P01675 (Ig kappa chain V-VI region XRPC 44) in Mus musculus

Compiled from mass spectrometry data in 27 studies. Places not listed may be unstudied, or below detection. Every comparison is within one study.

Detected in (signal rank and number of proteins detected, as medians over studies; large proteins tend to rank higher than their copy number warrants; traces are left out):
- ascites [rank 150 of 1500 (2 studies, 140 to 160)]
- blood serum [rank 240 of 950 (2 studies, 220 to 270)]
- blood plasma [rank 200 of 470 (12 studies, middle half 190 to 230)]
- cerebrospinal fluid [rank 590 of 2200 (1 study)]
- bronchoalveolar lavage fluid [rank 690 of 1300 (2 studies, 370 to 1000)]
- tendon [rank 1200 of 2300 (1 study)]
- saliva [rank 1400 of 2700 (1 study)]
- colon [rank 3600 of 8800 (1 study)]
- subcutaneous adipose tissue [rank 3400 of 6200 (2 studies, 670 to 6100)]
- bloodstream-form parasites (Trypanosoma brucei brucei with Mus musculus) [rank 3400 of 5300 (1 study)]
- kidney glomerulus [rank 5400 of 8800 (1 study)]
- pancreas [rank 5200 of 7900 (1 study)]

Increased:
- Myc knockout vs control — splenic follicular B cells from mice, sorted and activated in culture with anti-IgM and IL-4 for 24 h — 1.8-fold (n=3)
- cerulein-induced acute pancreatitis vs sham — pancreas of mice — 2.1-fold (n=6)

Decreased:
- 5 days after Trypanosoma brucei brucei infection vs before infection, in control Black mice — blood plasma of C57BL/6 (Black) mice — 3.8-fold (n=4)
- 12 days after Trypanosoma brucei brucei infection vs before infection, in control Black mice — blood plasma of C57BL/6 (Black) mice — 2.2-fold (n=3)